Aromatic amino acid aminotransferase (pat), Streptomyces coelicolor

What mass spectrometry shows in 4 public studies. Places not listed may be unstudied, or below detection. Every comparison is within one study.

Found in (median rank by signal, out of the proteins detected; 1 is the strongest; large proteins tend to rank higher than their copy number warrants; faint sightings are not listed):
- cultured cells | #260 of 1900 (4 studies, 170 to 830)

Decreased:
- strain 8H1B vs wild type — Streptomyces coelicolor colonies grown on SFM agar — 1.6-fold (n=3)
- strain 9H1A vs wild type — Streptomyces coelicolor colonies grown on SFM agar — 1.6-fold (n=3)
- strain 9H1B vs wild type — Streptomyces coelicolor colonies grown on SFM agar — 1.5-fold (n=3)